FLA13 (Fasciclin-like arabinogalactan protein 13) in Arabidopsis thaliana [Q9FFH6]

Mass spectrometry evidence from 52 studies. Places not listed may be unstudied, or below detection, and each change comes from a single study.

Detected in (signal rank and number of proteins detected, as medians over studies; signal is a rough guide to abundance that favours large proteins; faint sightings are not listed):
* cultured cells; #240 of 3500 (1 study)
* leaf trichomes; #170 of 940 (1 study)
* shoot; #590 of 4400 (5 studies, 110 to 1200)
* rosette; #600 of 3100 (4 studies, 350 to 1400)
* leaf epidermis; #840 of 3700 (1 study)
* leaf; #720 of 2500 (10 studies, middle half 530 to 1100)
* leaf epidermis (Arabidopsis thaliana with Fusarium graminearum); #970 of 3600 (1 study)
* root; #1400 of 7100 (4 studies, 420 to 1500)
* seedling; #1100 of 4500 (14 studies, middle half 760 to 1400)
* whole plant; #1300 of 4800 (4 studies, 570 to 6700)
* seedling (Arabidopsis thaliana with Actinacidiphila bryophytorum); #1200 of 2400 (1 study)
* seedling (Arabidopsis thaliana with Actinacidiphila cocklensis); #1200 of 2400 (1 study)
* cell suspension culture; #2700 of 4800 (1 study)

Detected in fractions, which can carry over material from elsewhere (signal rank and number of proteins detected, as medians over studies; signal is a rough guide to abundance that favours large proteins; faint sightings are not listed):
* seedling-fungus co-culture, culture medium (Arabidopsis thaliana with Trichoderma harzianum); #57 of 560 (1 study)
* leaf apoplast, apoplastic fluid (Arabidopsis thaliana with Albugo laibachii); #160 of 2000 (1 study)
* seedling, heat-stable proteome; #94 of 650 (1 study)
* leaf apoplast, apoplastic fluid; #210 of 1800 (1 study)
* root, plasma membrane; #410 of 4800 (1 study)
* rosette, apoplast; #170 of 820 (1 study)
* leaf apoplast, apoplastic fluid (Arabidopsis thaliana with Albugo candida); #290 of 2000 (1 study)
* hypocotyl, cytosol; #440 of 2900 (1 study)
* leaf, membranes; #390 of 2000 (2 studies, 200 to 590)

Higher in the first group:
* light-grown vs dark-grown [Arabidopsis thaliana cell suspension cultures]: 4.8-fold (n=4)
* carbon starvation vs control with carbon [Arabidopsis thaliana Col-0 plants]: 1.9-fold (n=4)

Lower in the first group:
* phosphate vs phosphate-starved [Arabidopsis thaliana suspension cell cultures]: 2.6-fold (n=4)
* phosphite vs phosphate-starved [Arabidopsis thaliana suspension cell cultures]: 1.8-fold (n=4)
* pNHP1 line vs wild type [leaves of 28-day-old Arabidopsis thaliana plants]: 1.8-fold (n=3)
* pNHP2 line vs wild type [leaves of 28-day-old Arabidopsis thaliana plants]: 1.7-fold (n=3)
* imbibed (48 h) vs after-ripened seeds, monosomal fraction [seeds of Arabidopsis thaliana accession Cvi-0]: 2.7-fold (n=3)
* 96 h white light vs 0 h (etiolated) [whole seedlings of Arabidopsis thaliana Col-0 grown 3 days in the dark]: 1.6-fold (n=3)
* 150 mM NaCl for 2 days vs untreated, in Col-0 [seedlings of Arabidopsis thaliana Col-0]: 5.9-fold (n=3)
* snap33-1 mutant vs wild type [12-day-old Arabidopsis thaliana seedlings]: 1.5-fold (n=3)
* lincomycin vs untreated, in Col-0 [6-day-old Arabidopsis thaliana Col-0 seedlings]: 2.3-fold (n=3)

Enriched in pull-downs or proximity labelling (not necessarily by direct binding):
* AHA-labelled click enrichment vs no-AHA control [click-enriched newly synthesized proteins from Arabidopsis thaliana seedlings]: 2.5-fold (n=4)